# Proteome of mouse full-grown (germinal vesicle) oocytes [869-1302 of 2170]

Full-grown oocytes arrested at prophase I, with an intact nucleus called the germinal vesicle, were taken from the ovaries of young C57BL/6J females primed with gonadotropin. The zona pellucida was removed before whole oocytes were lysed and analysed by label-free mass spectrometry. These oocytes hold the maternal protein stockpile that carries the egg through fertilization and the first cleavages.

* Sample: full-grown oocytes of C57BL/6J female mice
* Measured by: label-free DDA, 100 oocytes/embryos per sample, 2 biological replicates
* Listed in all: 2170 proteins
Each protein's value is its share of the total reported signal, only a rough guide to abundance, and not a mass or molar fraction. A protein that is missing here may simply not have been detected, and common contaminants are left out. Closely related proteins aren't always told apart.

Heat shock 70 kDa protein 1B (Hspa1b/Hspa1a): 70 ppm, found in 1 of 2; Pre-mRNA-processing factor 19 (Prpf19): 70 ppm; Vacuolar protein sorting-associated protein 4A (Vps4a): 70 ppm; ATPase family gene 2 protein homolog A (Afg2a): 69 ppm, found in 1 of 2; Succinate-semialdehyde dehydrogenase, mitochondrial (Aldh5a1): 69 ppm; Cytosolic purine 5'-nucleotidase (Nt5c2): 69 ppm; Casein kinase II subunit alpha (Csnk2a1): 69 ppm; V-type proton ATPase subunit E 1 (Atp6v1e1): 69 ppm; Endophilin-B2 (Sh3glb2): 68 ppm; Glutamine--fructose-6-phosphate aminotransferase [isomerizing] 1 (Gfpt1): 68 ppm; Vesicle-trafficking protein SEC22b (Sec22b): 68 ppm; Vinculin (Vcl): 68 ppm; Acyl carrier protein, mitochondrial (Ndufab1): 68 ppm; AP-2 complex subunit beta (Ap2b1): 68 ppm; Serine/threonine-protein phosphatase 5 (Ppp5c): 67 ppm; Eukaryotic translation initiation factor 3 subunit M (Eif3m): 67 ppm; Proteasome subunit beta type-2 (Psmb2): 66 ppm; Septin-7 (Septin7): 66 ppm; Enoyl-CoA hydratase, mitochondrial (Echs1): 66 ppm.
DNA repair protein SWI5 homolog (Swi5): 66 ppm; Cathepsin D (Ctsd): 66 ppm; Ran GTPase-activating protein 1 (Rangap1): 66 ppm; ELMO domain-containing protein 2 (Elmod2): 66 ppm; Small ribosomal subunit protein eS7 (Rps7): 66 ppm; Septin-2 (Septin2): 66 ppm; Spliceosome associated factor 3, U4/U6 recycling protein (Sart3): 65 ppm; Peptidyl-prolyl cis-trans isomerase NIMA-interacting 1 (Pin1): 65 ppm; NOP protein chaperone 1 (Nopchap1): 65 ppm; Syntaxin-17 (Stx17): 65 ppm; NADP-dependent malic enzyme (Me1): 64 ppm; Large ribosomal subunit protein bL12m (Mrpl12): 64 ppm; Phosphatidylinositol-binding clathrin assembly protein (Picalm): 64 ppm, found in 1 of 2; Ras-related protein Rap-1b (Rap1b): 64 ppm; ADP-dependent glucokinase (Adpgk): 64 ppm; BCL2/adenovirus E1B 19 kDa protein-interacting protein 3-like (Bnip3l): 64 ppm; Cytospin-A (Specc1l): 64 ppm; Bone morphogenetic protein 15 (Bmp15): 63 ppm; Coatomer subunit zeta-1 (Copz1): 63 ppm.
Replication protein A 70 kDa DNA-binding subunit (Rpa1): 63 ppm; Ras-related GTP-binding protein C (Rragc): 63 ppm; Dynactin subunit 1 (Dctn1): 63 ppm; Nucleoporin NDC1 (Ndc1): 63 ppm; OCIA domain-containing protein 1 (Ociad1): 63 ppm; Succinate dehydrogenase [ubiquinone] iron-sulfur subunit, mitochondrial (Sdhb): 63 ppm; Large ribosomal subunit protein uL16 (Rpl10/Rpl10l): 63 ppm; Ketimine reductase mu-crystallin (Crym): 63 ppm; Swi5-dependent recombination DNA repair protein 1 homolog (Sfr1): 62 ppm; Isovaleryl-CoA dehydrogenase, mitochondrial (Ivd): 62 ppm; Bifunctional purine biosynthesis protein ATIC (Atic): 62 ppm; Tudor and KH domain-containing protein (Tdrkh): 62 ppm; PDZ and LIM domain protein 1 (Pdlim1): 62 ppm; Epidermal growth factor receptor kinase substrate 8 (Eps8): 62 ppm; Catenin beta-1 (Ctnnb1): 62 ppm; Small ribosomal subunit protein uS15 (Rps13): 61 ppm; S-formylglutathione hydrolase (Esd): 61 ppm; Coatomer subunit gamma-2 (Copg2): 61 ppm; Mitogen-activated protein kinase 3 (Mapk3): 61 ppm.
FACT complex subunit SSRP1 (Ssrp1): 61 ppm; Eukaryotic translation initiation factor 3 subunit C (Eif3c): 61 ppm; LanC-like protein 2 (Lancl2): 61 ppm; Charged multivesicular body protein 5 (Chmp5): 60 ppm; Eukaryotic translation initiation factor 4E (Eif4e): 60 ppm; Spermine synthase (Sms): 60 ppm; Eukaryotic translation initiation factor 4E type 3 (Eif4e3): 60 ppm, found in 1 of 2; Lysophosphatidylserine lipase ABHD12 (Abhd12): 60 ppm; MMS19 nucleotide excision repair protein homolog (Mms19): 60 ppm; Vacuolar ATPase assembly integral membrane protein Vma21 (Vma21): 60 ppm; Stromal cell-derived factor 2-like protein 1 (Sdf2l1): 60 ppm; Cysteine desulfurase (Nfs1): 60 ppm; Ribonucleoside-diphosphate reductase subunit M2 B (Rrm2b): 59 ppm; Phosphatidylinositol 4,5-bisphosphate 3-kinase catalytic subunit delta isoform (Pik3cd): 59 ppm; Eukaryotic peptide chain release factor GTP-binding subunit ERF3A (Gspt1): 59 ppm; Protein transport protein Sec23A (Sec23a): 59 ppm; Serine/threonine-protein kinase WNK2 (Wnk2): 59 ppm; Bifunctional phosphoribosylaminoimidazole carboxylase/phosphoribosylaminoimidazole succinocarboxamide synthetase (Paics): 59 ppm; Sphingolipid delta(4)-desaturase DES1 (Degs1): 59 ppm.
NADH dehydrogenase [ubiquinone] iron-sulfur protein 3, mitochondrial (Ndufs3): 59 ppm; Oxysterol-binding protein 1 (Osbp): 58 ppm; F-box only protein 7 (Fbxo7): 58 ppm; Glutamate--cysteine ligase regulatory subunit (Gclm): 58 ppm; Mast/stem cell growth factor receptor Kit (Kit): 58 ppm; Choline transporter-like protein 2 (Slc44a2): 58 ppm; Tyrosine-protein phosphatase non-receptor type 11 (Ptpn11): 57 ppm; Golgi resident protein GCP60 (Acbd3): 57 ppm; Microtubule-associated tumor suppressor 1 homolog (Mtus1): 57 ppm; Membrane-associated progesterone receptor component 2 (Pgrmc2): 57 ppm; Serine/threonine-protein phosphatase PP1-alpha catalytic subunit (Ppp1ca): 57 ppm; Transcription intermediary factor 1-beta (Trim28): 57 ppm; Outer mitochondrial transmembrane helix translocase (Atad1): 57 ppm; TOM1-like protein 2 (Tom1l2): 57 ppm; Phosphatidylinositol-3-phosphatase SAC1 (Sacm1l): 57 ppm; Protein PBDC1 (Pbdc1): 57 ppm; Proteasome subunit alpha type-2 (Psma2): 57 ppm; Proteasome activator complex subunit 3 (Psme3): 57 ppm; Receptor expression-enhancing protein 5 (Reep5): 57 ppm, found in 1 of 2.
AP-1 complex subunit mu-2 (Ap1m2): 56 ppm; Protein sprouty homolog 4 (Spry4): 56 ppm; 26S proteasome non-ATPase regulatory subunit 8 (Psmd8): 56 ppm; Small ribosomal subunit protein uS9 (Rps16): 56 ppm; Aspartate--tRNA ligase, cytoplasmic (Dars1): 56 ppm; Reticulon-4 (Rtn4): 56 ppm; High mobility group protein B1 (Hmgb1): 55 ppm; Probable D-lactate dehydrogenase, mitochondrial (Ldhd): 55 ppm; Ester hydrolase C11orf54 homolog (Q91V76): 55 ppm; Sperm-associated antigen 1 (Spag1): 55 ppm; Histone H3.1 (H3c1): 55 ppm, found in 1 of 2; Persulfide dioxygenase ETHE1, mitochondrial (Ethe1): 55 ppm; Small glutamine-rich tetratricopeptide repeat-containing protein alpha (Sgta): 55 ppm; Actin-related protein 2/3 complex subunit 5-like protein (Arpc5l): 55 ppm, found in 1 of 2; N-alpha-acetyltransferase 35, NatC auxiliary subunit (Naa35): 54 ppm; La-related protein 4B (Larp4b): 54 ppm; Aldose reductase-related protein 2 (Akr1b8): 54 ppm; Transmembrane protein 135 (Tmem135): 54 ppm; Large ribosomal subunit protein uL2 (Rpl8): 54 ppm, found in 1 of 2.
Extended synaptotagmin-1 (Esyt1): 54 ppm; Large ribosomal subunit protein uL13 (Rpl13a): 54 ppm; Thioredoxin domain-containing protein 12 (Txndc12): 54 ppm; Large ribosomal subunit protein eL20 (Rpl18a): 54 ppm; Cysteine and glycine-rich protein 1 (Csrp1): 54 ppm; Active breakpoint cluster region-related protein (Abr): 54 ppm; Eukaryotic translation initiation factor 3 subunit A (Eif3a): 54 ppm; N-acetylated-alpha-linked acidic dipeptidase 2 (Naalad2): 54 ppm; (E3-independent) E2 ubiquitin-conjugating enzyme UBE2O (Ube2o): 54 ppm; 2-iminobutanoate/2-iminopropanoate deaminase (Rida): 54 ppm; 116 kDa U5 small nuclear ribonucleoprotein component (Eftud2): 54 ppm; Phosphatidylinositol transfer protein alpha isoform (Pitpna): 54 ppm; Calcium/calmodulin-dependent protein kinase type II subunit gamma (Camk2g): 54 ppm; Golgi phosphoprotein 3 (Golph3): 53 ppm; WD repeat-containing protein 5 (Wdr5): 53 ppm; Protein phosphatase 1B (Ppm1b): 53 ppm; Ubiquitin-conjugating enzyme E2 S (Ube2s): 53 ppm; Tropomyosin alpha-4 chain (Tpm4): 53 ppm; UBX domain-containing protein 1 (Ubxn1): 52 ppm, found in 1 of 2.
Anoctamin-10 (Ano10): 52 ppm; Obg-like ATPase 1 (Ola1): 52 ppm; Large ribosomal subunit protein eL27 (Rpl27): 52 ppm, found in 1 of 2; GDP-L-fucose synthase (Gfus): 52 ppm; Casein kinase II subunit beta (Csnk2b): 52 ppm; 3-phosphoinositide-dependent protein kinase 1 (Pdpk1): 52 ppm; Progonadoliberin-1 (Gnrh1): 52 ppm; Peroxisomal targeting signal 1 receptor (Pex5): 52 ppm, found in 1 of 2; 26S proteasome non-ATPase regulatory subunit 14 (Psmd14): 51 ppm; NADH dehydrogenase [ubiquinone] flavoprotein 2, mitochondrial (Ndufv2): 51 ppm; Fructose-1,6-bisphosphatase isozyme 2 (Fbp2): 51 ppm; 28 kDa heat- and acid-stable phosphoprotein (Pdap1): 51 ppm; Proteasome subunit beta type-5 (Psmb5): 51 ppm; Eukaryotic translation initiation factor 4 gamma 2 (Eif4g2): 51 ppm; Glyoxalase domain-containing protein 4 (Glod4): 51 ppm; E3 ubiquitin-protein ligase HECTD1 (Hectd1): 51 ppm; Ras-related protein Rab-22A (Rab22a): 51 ppm; Microtubule-associated protein RP/EB family member 1 (Mapre1): 51 ppm; Pyruvate dehydrogenase protein X component, mitochondrial (Pdhx): 51 ppm.
Large ribosomal subunit protein eL13 (Rpl13): 51 ppm, found in 1 of 2; Glia maturation factor beta (Gmfb): 50 ppm; Cytochrome c1, heme protein, mitochondrial (Cyc1): 50 ppm; Complement decay-accelerating factor, GPI-anchored (Cd55): 50 ppm; Protein BRICK1 (Brk1): 50 ppm; Proteasome subunit alpha type-3 (Psma3): 50 ppm; Golgin subfamily A member 4 (Golga4): 50 ppm; Protein phosphatase methylesterase 1 (Ppme1): 50 ppm; Small ribosomal subunit protein uS12 (Rps23): 50 ppm; Oxysterol-binding protein-related protein 8 (Osbpl8): 50 ppm; Mitochondrial Rho GTPase 2 (Rhot2): 50 ppm; Pyruvate dehydrogenase E1 component subunit alpha, somatic form, mitochondrial (Pdha1): 49 ppm; V-type proton ATPase subunit S1 (Atp6ap1): 49 ppm; 26S proteasome non-ATPase regulatory subunit 6 (Psmd6): 49 ppm; NADH dehydrogenase [ubiquinone] iron-sulfur protein 6, mitochondrial (Ndufs6): 49 ppm; Mitochondrial ornithine transporter 1 (Slc25a15): 49 ppm; Phosphatidylserine decarboxylase proenzyme, mitochondrial (Pisd): 49 ppm; Kinesin-like protein KIF23 (Kif23): 49 ppm; Sec1 family domain-containing protein 2 (Scfd2): 49 ppm.
CD151 antigen (Cd151): 49 ppm, found in 1 of 2; Armadillo repeat-containing protein 10 (Armc10): 48 ppm; Proteasome subunit beta type-3 (Psmb3): 48 ppm; Ribosomal protein S6 kinase alpha-3 (Rps6ka3): 48 ppm; Ubiquitin-conjugating enzyme E2 variant 1 (Ube2v1/Ube2v2): 48 ppm, found in 1 of 2; Putative lipid scramblase CLPTM1 (Clptm1): 48 ppm; Serine/arginine repetitive matrix protein 2 (Srrm2): 48 ppm; Isocitrate dehydrogenase [NAD] subunit gamma 1, mitochondrial (Idh3g): 48 ppm; Plasma membrane calcium-transporting ATPase 1 (Atp2b1/Atp2b4): 47 ppm; Leucine-rich repeat flightless-interacting protein 2 (Lrrfip2): 47 ppm; Ubiquitin carboxyl-terminal hydrolase MINDY-1 (Mindy1): 47 ppm; Cytochrome b-c1 complex subunit Rieske, mitochondrial (Uqcrfs1): 47 ppm, found in 1 of 2; Dual specificity mitogen-activated protein kinase kinase 4 (Map2k4): 47 ppm, found in 1 of 2; N-acetylglucosamine-6-phosphate deacetylase (Amdhd2): 47 ppm; Protein DOP1B (Dop1b): 47 ppm; Vacuolar protein sorting-associated protein VTA1 homolog (Vta1): 47 ppm; Disks large-associated protein 5 (Dlgap5): 47 ppm; Protein ERGIC-53 (Lman1): 47 ppm; Vesicle-associated membrane protein 8 (Vamp8): 47 ppm.
Eukaryotic translation initiation factor 3 subunit D (Eif3d): 46 ppm; Tudor domain-containing protein 1 (Tdrd1): 46 ppm; ER membrane protein complex subunit 8 (Emc8): 46 ppm; Large proline-rich protein BAG6 (Bag6): 46 ppm; Succinate--CoA ligase [ADP-forming] subunit beta, mitochondrial (Sucla2): 45 ppm; Carboxypeptidase A1 (Cpa1): 45 ppm; GRIP and coiled-coil domain-containing protein 2 (Gcc2): 45 ppm; Calcium uptake protein 1, mitochondrial (Micu1): 45 ppm; Clathrin interactor 1 (Clint1): 45 ppm; Ubiquitin-conjugating enzyme E2 variant 2 (Ube2v2): 45 ppm, found in 1 of 2; Tropomodulin-3 (Tmod3): 44 ppm; PITH domain-containing protein 1 (Pithd1): 44 ppm; Synaptojanin-1 (Synj1): 44 ppm; FAD-linked sulfhydryl oxidase ALR (Gfer): 44 ppm; 6-phosphogluconate dehydrogenase, decarboxylating (Pgd): 44 ppm; Sodium/potassium-transporting ATPase subunit beta-3 (Atp1b3): 44 ppm; Prelamin-A/C (Lmna): 44 ppm; Septin-11 (Septin11): 44 ppm; Drebrin-like protein (Dbnl): 44 ppm.
Rac GTPase-activating protein 1 (Racgap1): 44 ppm; Squalene synthase (Fdft1): 44 ppm; Oogenesin-1 (Oog1): 44 ppm; Cytosolic acyl coenzyme A thioester hydrolase (Acot7): 44 ppm; Protein FAM162A (Fam162a): 44 ppm, found in 1 of 2; 3-mercaptopyruvate sulfurtransferase (Mpst): 44 ppm; E3 ubiquitin-protein ligase ARIH1 (Arih1): 43 ppm; Transportin-1 (Tnpo1): 43 ppm; SAP domain-containing ribonucleoprotein (Sarnp): 43 ppm; Nck-associated protein 1 (Nckap1): 43 ppm, found in 1 of 2; ATP-dependent (S)-NAD(P)H-hydrate dehydratase (Naxd): 43 ppm; Propionyl-CoA carboxylase beta chain, mitochondrial (Pccb): 43 ppm; Adaptin ear-binding coat-associated protein 2 (Necap2): 43 ppm; Omega-amidase NIT2 (Nit2): 43 ppm; Unconventional myosin-XVIIIa (Myo18a): 43 ppm, found in 1 of 2; Guanine nucleotide-binding protein G(s) subunit alpha isoforms XLas (Gnas): 43 ppm; Profilin-2 (Pfn2): 42 ppm; Kinesin-like protein KIF14 (Kif14): 42 ppm; Serine/threonine-protein phosphatase 6 regulatory ankyrin repeat subunit B (Ankrd44): 42 ppm.
ATP synthase F(0) complex subunit 8 (Mtatp8): 42 ppm, found in 1 of 2; NEDD8 ultimate buster 1 (Nub1): 42 ppm; Transmembrane 9 superfamily member 2 (Tm9sf2): 42 ppm; Cytosolic non-specific dipeptidase (Cndp2): 42 ppm; Vacuolar ATPase assembly protein VMA12 (Vma12): 42 ppm; Ribosomal protein S6 kinase alpha-1 (Rps6ka1/Rps6ka2): 42 ppm, found in 1 of 2; Cleavage stimulation factor subunit 2 (Cstf2/Cstf2t): 42 ppm; Serine/threonine-protein phosphatase 2A activator (Ptpa): 42 ppm; Mitochondrial fission regulator 1-like (Mtfr1l): 41 ppm; Structural maintenance of chromosomes protein 4 (Smc4): 41 ppm, found in 1 of 2; Dual specificity protein kinase TTK (Ttk): 41 ppm; Serine/threonine-protein phosphatase PP1-gamma catalytic subunit (Ppp1cc): 41 ppm; AP-1 complex subunit mu-1 (Ap1m1): 41 ppm; Translocon-associated protein subunit alpha (Ssr1): 41 ppm; NADPH--cytochrome P450 reductase (Por): 41 ppm; Lupus La protein homolog (Ssb): 41 ppm; Protein LSM14 homolog A (Lsm14a): 41 ppm; Rho GTPase-activating protein 1 (Arhgap1): 40 ppm; Superkiller complex protein 8 (Skic8): 40 ppm.
Protein transport protein Sec16A (Sec16a): 40 ppm; Homeobox protein NOBOX (Nobox): 40 ppm; Ubiquitin-protein ligase E3A (Ube3a): 40 ppm; Bleomycin hydrolase (Blmh): 40 ppm; Syndecan-1 (Sdc1): 40 ppm; Methionine--tRNA ligase, cytoplasmic (Mars1): 40 ppm, found in 1 of 2; Phenylalanine--tRNA ligase beta subunit (Farsb): 40 ppm; Dynein light chain Tctex-type 1 (Dynlt1): 40 ppm; Elongation factor G, mitochondrial (Gfm1): 40 ppm; Na(+)/H(+) exchange regulatory cofactor NHE-RF1 (Nherf1): 40 ppm; NADH dehydrogenase [ubiquinone] 1 alpha subcomplex subunit 10, mitochondrial (Ndufa10): 40 ppm; Ras-related protein Rab-18 (Rab18): 40 ppm; CD2 antigen cytoplasmic tail-binding protein 2 (Cd2bp2): 40 ppm; MLV-related proviral Env polyprotein (P10404): 40 ppm; Signal recognition particle receptor subunit beta (Srprb): 40 ppm; Ornithine aminotransferase, mitochondrial (Oat): 39 ppm; Dynamin-2 (Dnm2): 39 ppm; Histone H3.3 (H3-3a/H3-5): 39 ppm, found in 1 of 2; Polyadenylate-binding protein-interacting protein 2 (Paip2): 39 ppm, found in 1 of 2.
GrpE protein homolog 1, mitochondrial (Grpel1): 39 ppm; Renin receptor (Atp6ap2): 39 ppm; Calmodulin-regulated spectrin-associated protein 3 (Camsap3): 39 ppm; Membrane-associated progesterone receptor component 1 (Pgrmc1): 39 ppm; Syntaxin-5 (Stx5): 39 ppm; Transaldolase (Taldo1): 39 ppm; Inositol 1,4,5-trisphosphate-gated calcium channel ITPR1 (Itpr1): 39 ppm; Protein transport protein Sec61 subunit gamma (Sec61g): 39 ppm; Serine/threonine-protein phosphatase PGAM5, mitochondrial (Pgam5): 39 ppm, found in 1 of 2; Retinol dehydrogenase 11 (Rdh11): 38 ppm, found in 1 of 2; Phosphatidylinositol-3-phosphate phosphatase MTMR7 (Mtmr7): 38 ppm; Ras-related protein Rab-8A (Rab8a): 38 ppm; Enoyl-CoA hydratase domain-containing protein 3, mitochondrial (Echdc3): 38 ppm; Spliceosome RNA helicase Ddx39b (Ddx39b): 38 ppm, found in 1 of 2; Succinate--CoA ligase [ADP/GDP-forming] subunit alpha, mitochondrial (Suclg1): 38 ppm; Interferon-induced transmembrane protein 3 (Ifitm3): 38 ppm; ERO1-like protein beta (Ero1b): 38 ppm; Aldehyde dehydrogenase family 3 member A2 (Aldh3a2): 38 ppm; Leucine--tRNA ligase, cytoplasmic (Lars1): 38 ppm.
Isoleucine--tRNA ligase, mitochondrial (Iars2): 37 ppm; Glutathione S-transferase A1 (Gsta1/Gsta2): 37 ppm, found in 1 of 2; NADH dehydrogenase [ubiquinone] iron-sulfur protein 4, mitochondrial (Ndufs4): 37 ppm; Chromobox protein homolog 1 (Cbx1): 37 ppm; THO complex subunit 4 (Alyref/Alyref2): 37 ppm; Ras-related protein Ral-A (Rala/Ralb): 37 ppm; Actin-related protein 2/3 complex subunit 3 (Arpc3): 37 ppm; Anamorsin (Ciapin1): 37 ppm, found in 1 of 2; BOS complex subunit NOMO1 (Nomo1): 37 ppm; Phosphoinositide 3-kinase regulatory subunit 4 (Pik3r4): 37 ppm; Tetratricopeptide repeat protein 9C (Ttc9c): 37 ppm; Tyrosine-protein phosphatase non-receptor type 18 (Ptpn18): 37 ppm; DnaJ homolog subfamily B member 1 (Dnajb1): 37 ppm; Liprin-beta-2 (Ppfibp2): 36 ppm; RNA binding motif protein, X-linked-like-1 (Rbmxl1/Rbmx): 36 ppm; ATP-citrate synthase (Acly): 36 ppm; Heterogeneous nuclear ribonucleoprotein A/B (Hnrnpab): 36 ppm; Serine/threonine-protein kinase 24 (Stk24): 36 ppm; Copine-3 (Cpne3): 36 ppm.
NADH dehydrogenase [ubiquinone] 1 beta subcomplex subunit 5, mitochondrial (Ndufb5): 36 ppm; DnaJ homolog subfamily C member 5 (Dnajc5): 36 ppm; Charged multivesicular body protein 2a (Chmp2a): 36 ppm, found in 1 of 2; Ubiquitin-fold modifier 1 (Ufm1): 36 ppm; 26S proteasome non-ATPase regulatory subunit 13 (Psmd13): 36 ppm; Pericentriolar material 1 protein (Pcm1): 36 ppm; Sorting nexin-3 (Snx3): 36 ppm; Golgin subfamily A member 2 (Golga2): 36 ppm; Protein CIP2A (Cip2a): 36 ppm; E3 ubiquitin-protein ligase RBX1 (Rbx1): 36 ppm, found in 1 of 2; EH domain-containing protein 4 (Ehd4): 36 ppm, found in 1 of 2; Dolichyl-diphosphooligosaccharide--protein glycosyltransferase subunit TUSC3 (Tusc3): 36 ppm; Large ribosomal subunit protein uL24 (Rpl26): 36 ppm, found in 1 of 2; Succinyl-CoA:3-ketoacid coenzyme A transferase 1, mitochondrial (Oxct1): 35 ppm; Ras-related protein Rab-5A (Rab5a): 35 ppm; Pterin-4-alpha-carbinolamine dehydratase (Pcbd1): 35 ppm; Mitochondrial import receptor subunit TOM70 (Tomm70): 35 ppm; Ubiquinol-cytochrome c reductase complex assembly factor 2 (Uqcc2): 35 ppm; Iron-sulfur cluster assembly 1 homolog, mitochondrial (Isca1): 35 ppm.
Protein kinase C delta type (Prkcd): 35 ppm; Paralemmin-3 (Palm3): 35 ppm; WD repeat domain phosphoinositide-interacting protein 2 (Wipi2): 35 ppm; Selenoprotein F (Selenof): 35 ppm; MICOS complex subunit Mic27 (Apool): 35 ppm; Aspartyl/asparaginyl beta-hydroxylase (Asph): 35 ppm; Ragulator complex protein LAMTOR2 (Lamtor2): 35 ppm, found in 1 of 2; Monocarboxylate transporter 1 (Slc16a1): 35 ppm, found in 1 of 2; Synaptojanin-2-binding protein (Synj2bp): 35 ppm; Aladin (Aaas): 35 ppm; M-phase inducer phosphatase 2 (Cdc25b): 35 ppm; Phospholipid hydroperoxide glutathione peroxidase GPX4 (Gpx4): 35 ppm; Mitochondrial fission factor (Mff): 35 ppm; BolA-like protein 1 (Bola1): 34 ppm; Large ribosomal subunit protein eL30 (Rpl30): 34 ppm, found in 1 of 2; V-type proton ATPase subunit D (Atp6v1d): 34 ppm; Dimethyladenosine transferase 1, mitochondrial (Tfb1m): 34 ppm; Tetratricopeptide repeat protein 1 (Ttc1): 34 ppm; NADH dehydrogenase [ubiquinone] 1 alpha subcomplex subunit 9, mitochondrial (Ndufa9): 34 ppm.
Eukaryotic translation initiation factor 3 subunit E (Eif3e): 34 ppm; Ankyrin repeat, SAM and basic leucine zipper domain-containing protein 1 (Asz1): 34 ppm, found in 1 of 2; Cold shock domain-containing protein E1 (Csde1): 34 ppm; Serine/arginine-rich splicing factor 7 (Srsf7): 34 ppm; NADH dehydrogenase [ubiquinone] flavoprotein 1, mitochondrial (Ndufv1): 34 ppm; Calbindin (Calb1): 34 ppm; Integrin alpha-6 (Itga6): 34 ppm; Scaffold attachment factor B1 (Safb/Safb2): 33 ppm; Proteasome subunit alpha type-4 (Psma4): 33 ppm, found in 1 of 2; FACT complex subunit SPT16 (Supt16h): 33 ppm; Serine/threonine-protein kinase PAK 2 (Pak2): 33 ppm, found in 1 of 2; Protein transport protein Sec31A (Sec31a): 33 ppm; Ras-related protein Rab-9A (Rab9a): 33 ppm; X-ray repair cross-complementing protein 6 (Xrcc6): 33 ppm; Heterogeneous nuclear ribonucleoprotein U-like protein 2 (Hnrnpul2): 33 ppm; Protein WWC2 (Wwc2): 33 ppm; Large ribosomal subunit protein eL14 (Rpl14): 33 ppm; Thioredoxin-dependent peroxide reductase, mitochondrial (Prdx3): 33 ppm; Holocytochrome c-type synthase (Hccs): 33 ppm.
Trafficking protein particle complex subunit 3 (Trappc3): 33 ppm; IST1 homolog (Ist1): 32 ppm; Selenocysteine-specific elongation factor (Eefsec): 32 ppm; Replication protein A 14 kDa subunit (Rpa3): 32 ppm; Transcription elongation factor A protein 1 (Tcea1): 32 ppm; cAMP-dependent protein kinase type II-alpha regulatory subunit (Prkar2a): 32 ppm; Peptidyl-prolyl cis-trans isomerase H (Ppih): 32 ppm; Lactadherin (Mfge8): 32 ppm, found in 1 of 2; Protein phosphatase 1H (Ppm1h): 32 ppm; RNA-binding protein 38 (Rbm38/Rbm24): 32 ppm, found in 1 of 2; eIF5-mimic protein 2 (Bzw1): 31 ppm; Synaptosomal-associated protein 29 (Snap29): 31 ppm; Coiled-coil domain-containing protein 136 (Ccdc136): 31 ppm, found in 1 of 2; 5'-AMP-activated protein kinase catalytic subunit alpha-1 (Prkaa1): 31 ppm; Cytochrome c oxidase subunit 6A1, mitochondrial (Cox6a1): 31 ppm, found in 1 of 2; Threonine--tRNA ligase 1, cytoplasmic (Tars1): 31 ppm; Toll-interacting protein (Tollip): 31 ppm; Short/branched chain specific acyl-CoA dehydrogenase, mitochondrial (Acadsb): 31 ppm, found in 1 of 2; Thymidylate synthase (Tyms): 31 ppm.
Adapter molecule crk (Crk): 31 ppm; Cadherin-2 (Cdh2): 31 ppm; Mitochondrial import inner membrane translocase subunit Tim13 (Timm13): 31 ppm; Platelet-activating factor acetylhydrolase IB subunit alpha2 (Pafah1b2): 31 ppm, found in 1 of 2; 3'(2'),5'-bisphosphate nucleotidase 1 (Bpnt1): 31 ppm; YTH domain-containing family protein 2 (Ythdf2): 31 ppm; ATP-binding cassette sub-family D member 3 (Abcd3): 30 ppm; Splicing factor, proline- and glutamine-rich (Sfpq): 30 ppm; Leucine zipper transcription factor-like protein 1 (Lztfl1): 30 ppm; RNA-binding protein FUS (Fus): 30 ppm; Leucine-rich PPR motif-containing protein, mitochondrial (Lrpprc): 30 ppm; Centrin-2 (Cetn2): 30 ppm; Protein LYRIC (Mtdh): 30 ppm; Translin-associated protein X (Tsnax): 30 ppm; Guanine nucleotide-binding protein G(i) subunit alpha-3 (Gnai3): 30 ppm, found in 1 of 2; Synapse-associated protein 1 (Syap1): 30 ppm; Rho GTPase-activating protein 12 (Arhgap12): 30 ppm, found in 1 of 2; Elongation factor-like GTPase 1 (Efl1): 30 ppm; Importin subunit alpha-8 (Kpna7): 30 ppm, found in 1 of 2.
Ubiquitin carboxyl-terminal hydrolase 47 (Usp47): 29 ppm; Heterogeneous nuclear ribonucleoprotein L (Hnrnpl): 29 ppm; MICOS complex subunit MIC13 (Micos13): 29 ppm, found in 1 of 2; Coronin-7 (Coro7): 29 ppm; X-ray repair cross-complementing protein 5 (Xrcc5): 29 ppm; Phospholysine phosphohistidine inorganic pyrophosphate phosphatase (Lhpp): 29 ppm, found in 1 of 2; Ubiquitin carboxyl-terminal hydrolase MINDY-3 (Mindy3): 29 ppm; Casein kinase I isoform epsilon (Csnk1e): 29 ppm; Eukaryotic translation initiation factor 3 subunit F (Eif3f): 29 ppm; Nuclear pore glycoprotein p62 (Nup62): 29 ppm; CCR4-NOT transcription complex subunit 9 (Cnot9): 29 ppm; Cullin-3 (Cul3): 29 ppm, found in 1 of 2; Serine protease HTRA2, mitochondrial (Htra2): 29 ppm; Secretory carrier-associated membrane protein 1 (Scamp1): 29 ppm, found in 1 of 2; Protein NATD1 (Natd1): 28 ppm, found in 1 of 2; Heterogeneous nuclear ribonucleoprotein D-like (Hnrnpdl): 28 ppm; Protein RCC2 (Rcc2): 28 ppm; Malectin (Mlec): 28 ppm, found in 1 of 2; Transmembrane protein 168 (Tmem168): 28 ppm, found in 1 of 2.
Ferritin heavy chain (Fth1): 28 ppm, found in 1 of 2; Carbonic anhydrase 14 (Ca14): 28 ppm; Proteasome subunit beta type-7 (Psmb7): 28 ppm, found in 1 of 2; Serpin B6 (Serpinb6): 28 ppm; Serine/arginine-rich splicing factor 2 (Srsf2): 28 ppm, found in 1 of 2; U6 snRNA-associated Sm-like protein LSm7 (Lsm7): 28 ppm, found in 1 of 2; Probable ATP-dependent RNA helicase DDX5 (Ddx5): 28 ppm; RWD domain-containing protein 1 (Rwdd1): 28 ppm, found in 1 of 2; Kinesin-like protein KIF2A (Kif2a): 28 ppm; N-alpha-acetyltransferase 30 (Naa30): 28 ppm; RING finger protein 141 (Rnf141): 28 ppm, found in 1 of 2; Eukaryotic translation initiation factor 2A (Eif2a): 28 ppm; Calcium-binding and coiled-coil domain-containing protein 1 (Calcoco1): 27 ppm, found in 1 of 2; Structural maintenance of chromosomes protein 2 (Smc2): 27 ppm; Ankyrin repeat and LEM domain-containing protein 2 (Ankle2): 27 ppm; CAP-Gly domain-containing linker protein 1 (Clip1): 27 ppm.